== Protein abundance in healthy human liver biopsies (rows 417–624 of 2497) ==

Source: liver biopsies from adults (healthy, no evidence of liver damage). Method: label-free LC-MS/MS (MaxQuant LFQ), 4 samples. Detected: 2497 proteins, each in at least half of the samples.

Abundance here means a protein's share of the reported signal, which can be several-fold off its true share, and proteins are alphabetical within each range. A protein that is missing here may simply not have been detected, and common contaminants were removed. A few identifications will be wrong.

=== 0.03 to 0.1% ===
Gene	Protein
A2M	Alpha-2-macroglobulin
ACAT1	
ACOT13	Acyl-coenzyme A thioesterase 13
ACOT2	Acyl-coenzyme A thioesterase 2, mitochondrial
ACOX2	Peroxisomal acyl-coenzyme A oxidase 2
ACSS3	Acyl-CoA synthetase short-chain family member 3, mitochondrial
ACTR3	Actin-related protein 3
ADK	Adenosine kinase
AGL	Glycogen debranching enzyme
AK2	Adenylate kinase 2, mitochondrial
AKR1C2	Aldo-keto reductase family 1 member C2
ALDH3A2	Aldehyde dehydrogenase family 3 member A2
ANP32A	Acidic leucine-rich nuclear phosphoprotein 32 family member A
ANXA7	Annexin A7
APEX1	DNA repair nuclease/redox regulator APEX1
APMAP	Adipocyte plasma membrane-associated protein
APOE	Apolipoprotein E
APRT	Adenine phosphoribosyltransferase
ARF6	ADP-ribosylation factor 6
ARPC2	Actin-related protein 2/3 complex subunit 2
ASGR1	Asialoglycoprotein receptor 1
ATIC	Bifunctional purine biosynthesis protein ATIC
ATP5F1C	ATP synthase F(1) complex subunit gamma, mitochondrial
ATP5ME	ATP synthase F(0) complex subunit e, mitochondrial
ATP5PF	ATP synthase peripheral stalk subunit F6, mitochondrial
ATP5PO	ATP synthase peripheral stalk subunit OSCP, mitochondrial
B2RDN1	Maleylacetoacetate isomerase
B3KVE3	cDNA FLJ16452 fis, clone BRAWH3002467, highly similar to RAB GDP DISSOCIATION INHIBITOR BETA
B7Z540	cDNA FLJ56756, highly similar to Serine--pyruvate aminotransferase
BANF1	Barrier-to-autointegration factor
BCKDHA	2-oxoisovalerate dehydrogenase subunit alpha, mitochondrial
BCKDHB	2-oxoisovalerate dehydrogenase subunit beta, mitochondrial
BPHL	Serine hydrolase BPHL
C1QBP	Complement component 1 Q subcomponent-binding protein, mitochondrial
C4B	Complement C4-B
CALD1	Caldesmon
CAP1	Adenylyl cyclase-associated protein 1
CAPZA1	F-actin-capping protein subunit alpha-1
CAPZA2	F-actin-capping protein subunit alpha-2
CAPZB	F-actin-capping protein subunit beta
CCT2	T-complex protein 1 subunit beta
CCT5	T-complex protein 1 subunit epsilon
CCT6A	T-complex protein 1 subunit zeta
CCT7	T-complex protein 1 subunit eta
CKAP4	Cytoskeleton-associated protein 4
CLIC1	Chloride intracellular channel protein 1
CLTC	Clathrin heavy chain 1
CLU	Clusterin
CLYBL	Citramalyl-CoA lyase, mitochondrial
CMPK1	UMP-CMP kinase
COL6A3	Collagen alpha-3(VI) chain
COQ9	Ubiquinone biosynthesis protein COQ9, mitochondrial
COX4I1	Cytochrome c oxidase subunit 4 isoform 1, mitochondrial
COX5B	Cytochrome c oxidase subunit 5B, mitochondrial
CP	Ceruloplasmin
CRYL1	Lambda-crystallin homolog
CS	Citrate synthase, mitochondrial
CYCS	Cytochrome c
CYP1A2	Cytochrome P450 1A2
CYP3A4	Cytochrome P450 3A4
CYP4A11	Cytochrome P450 4A11
CYP4F3	Cytochrome P450 4F3
DDOST	Dolichyl-diphosphooligosaccharide--protein glycosyltransferase 48 kDa subunit
DHRS4	Dehydrogenase/reductase SDR family member 4
DHRS7	Dehydrogenase/reductase SDR family member 7
DKFZp686P17171	Uncharacterized protein DKFZp686P17171
DKFZp781E0833	Uncharacterized protein DKFZp781E0833
DPYSL2	Dihydropyrimidinase-related protein 2
EEF1B2	Elongation factor 1-beta
EEF1G	Elongation factor 1-gamma
EIF1/EIF1B	Eukaryotic translation initiation factor 1
EIF4A1	Eukaryotic initiation factor 4A-I
ERP29	Endoplasmic reticulum resident protein 29
ERP44	Endoplasmic reticulum resident protein 44
ETFDH	Electron transfer flavoprotein-ubiquinone oxidoreductase, mitochondrial
FAHD1	Oxaloacetate tautomerase FAHD1, mitochondrial
FKBP1A	Peptidyl-prolyl cis-trans isomerase FKBP1A
FLNB	Filamin-B
GALE	UDP-glucose 4-epimerase
GC	Vitamin D-binding protein
GCHFR	GTP cyclohydrolase 1 feedback regulatory protein
GFUS	GDP-L-fucose synthase
GLYATL1	Glycine N-acyltransferase-like protein 1
GLYCTK	Glycerate kinase
GMFB	Glia maturation factor beta
GNPNAT1	Glucosamine 6-phosphate N-acetyltransferase
GPX1	Glutathione peroxidase 1
GPX4	Phospholipid hydroperoxide glutathione peroxidase GPX4
GSTP1	Glutathione S-transferase P
GSTZ1	Maleylacetoacetate isomerase
GTPBP3	5-taurinomethyluridine-[tRNA] synthase subunit GTPB3, mitochondrial
GYS2	Glycogen [starch] synthase, liver
H3BN98	40S ribosomal protein S15a
H6PD	GDH/6PGL endoplasmic bifunctional protein
HAAO	3-hydroxyanthranilate 3,4-dioxygenase
HBG1	Hemoglobin subunit gamma-1
HDLBP	Vigilin
HEBP2	Heme-binding protein 2
HEL-S-74	Lactoylglutathione lyase
HNRNPH1	Heterogeneous nuclear ribonucleoprotein H
HSDL2	Hydroxysteroid dehydrogenase-like protein 2
IGHA1	Immunoglobulin heavy constant alpha 1
IGL@	Beta-2-microglobulin
IPO4	Importin-4
KNG1	Kininogen-1
LDHB	L-lactate dehydrogenase B chain
LDHD	Probable D-lactate dehydrogenase, mitochondrial
LMAN2	Vesicular integral-membrane protein VIP36
LMNA	Prelamin-A/C
LPP	Lipoma-preferred partner
MARCKS	Myristoylated alanine-rich C-kinase substrate
MAT2A	S-adenosylmethionine synthase isoform type-2
MBL2	Mannose-binding protein C
MCCC2	Methylcrotonoyl-CoA carboxylase beta chain, mitochondrial
MCFD2	Multiple coagulation factor deficiency protein 2
MESD	LRP chaperone MESD
MGST1	Microsomal glutathione S-transferase 1
MSN	Moesin
MSRA	Mitochondrial peptide methionine sulfoxide reductase
MTCH2	Mitochondrial carrier homolog 2
MYL12A/MYL12B	Myosin regulatory light chain 12A
NAPA	Alpha-soluble NSF attachment protein
NAPRT	Nicotinate phosphoribosyltransferase
NAXD	ATP-dependent (S)-NAD(P)H-hydrate dehydratase
NCL	Nucleolin
NIPSNAP1	Protein NipSnap homolog 1
NME2	Nucleoside diphosphate kinase B
NNT	NAD(P) transhydrogenase, mitochondrial
PAICS	Bifunctional phosphoribosylaminoimidazole carboxylase/phosphoribosylaminoimidazole succinocarboxamide synthetase
PCYOX1	Prenylcysteine oxidase 1
PDIA5	Protein disulfide-isomerase A5
PDLIM1	PDZ and LIM domain protein 1
PDLIM5	PDZ and LIM domain protein 5
PDZK1/PDZK1P1	Na(+)/H(+) exchange regulatory cofactor NHE-RF3
PECR	Peroxisomal trans-2-enoyl-CoA reductase
PFKL	ATP-dependent 6-phosphofructokinase, liver type
PGM2	Phosphopentomutase
PGRMC1	Membrane-associated progesterone receptor component 1
PKM	Pyruvate kinase PKM
PON1	Serum paraoxonase/arylesterase 1
PON3	Serum paraoxonase/lactonase 3
PPA1	Inorganic pyrophosphatase
PRDX5	Peroxiredoxin-5, mitochondrial
PRPS1	Ribose-phosphate pyrophosphokinase 1
PSAT1	Phosphoserine aminotransferase
PSMA1	Proteasome subunit alpha type-1
PSMA2	Proteasome subunit alpha type-2
PSMA3	Proteasome subunit alpha type-3
PSMA6	Proteasome subunit alpha type-6
PSMB3	Proteasome subunit beta type-3
PSMB4	Proteasome subunit beta type-4
PSMD2	26S proteasome non-ATPase regulatory subunit 2
PTBP1	Polypyrimidine tract-binding protein 1
RAB11B	Ras-related protein Rab-11B
RACK1	Small ribosomal subunit protein RACK1
RAN	GTP-binding nuclear protein Ran
RCN1	Reticulocalbin-1
RDX	Radixin
RHOA	Transforming protein RhoA
RNH1	Ribonuclease inhibitor
RPL10	Large ribosomal subunit protein uL16
RPL11	Large ribosomal subunit protein uL5
RPL12	Large ribosomal subunit protein uL11
RPL18	Large ribosomal subunit protein eL18
RPL22	Large ribosomal subunit protein eL22
RPL3	Large ribosomal subunit protein uL3
RPL4	Large ribosomal subunit protein uL4
RPL5	Large ribosomal subunit protein uL18
RPL8	Large ribosomal subunit protein uL2
RPS18	Small ribosomal subunit protein uS13
RPS21	Small ribosomal subunit protein eS21
RPS4X	Small ribosomal subunit protein eS4, X isoform
SAR1B	Small COPII coat GTPase SAR1B
SARS1	Serine--tRNA ligase, cytoplasmic
SCARB2	Lysosome membrane protein 2
SCRN2	Secernin-2
SEC13	Protein SEC13 homolog
SFXN1	Sideroflexin-1
SKP1	S-phase kinase-associated protein 1
SLC25A11	Mitochondrial 2-oxoglutarate/malate carrier protein
SLC25A13	Electrogenic aspartate/glutamate antiporter SLC25A13, mitochondrial
SLC25A5	ADP/ATP translocase 2
SLC27A2	Long-chain fatty acid transport protein 2
SLC27A5	Long-chain fatty acid transport protein 5
SLK	STE20-like serine/threonine-protein kinase
SORBS2	Sorbin and SH3 domain-containing protein 2
SPR	Sepiapterin reductase
SSR1	Translocon-associated protein subunit alpha
STOM	Stomatin
TACO1	Translational activator of cytochrome c oxidase 1
TALDO1	Transaldolase
TCP1	T-complex protein 1 subunit alpha
TMED10	Transmembrane emp24 domain-containing protein 10
TMEM205	Transmembrane protein 205
TPM1	Tropomyosin 1
TWF2	Twinfilin-2
TXNDC17	Thioredoxin domain-containing protein 17
TXNL1	Thioredoxin-like protein 1
UBE2V2	Ubiquitin-conjugating enzyme E2 variant 2
UCHL3	Ubiquitin carboxyl-terminal hydrolase isozyme L3
UGT1A1	UDP-glucuronosyltransferase 1A1
UGT1A6	UDP-glucuronosyltransferase 1A6
UQCRH	Cytochrome b-c1 complex subunit 6, mitochondrial
UROC1	Urocanate hydratase
VCL	Vinculin
VDAC2	Non-selective voltage-gated ion channel VDAC2
VIM	Vimentin
XDH	Xanthine dehydrogenase/oxidase